Title: Zinc finger AN1-type containing 6 (ZFAND6), Chlorocebus sabaeus

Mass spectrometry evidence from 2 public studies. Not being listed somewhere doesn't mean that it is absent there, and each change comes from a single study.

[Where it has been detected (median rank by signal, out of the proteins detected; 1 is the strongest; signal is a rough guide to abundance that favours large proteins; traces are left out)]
* Vero E6 cells; #4300 of 6100 (1 study)
* COS-7 cells; #5000 of 7900 (1 study)

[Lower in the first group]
* SARS-CoV-2 infection (24 h) vs mock — Vero E6 African green monkey kidney cells — 1.7× (n=3)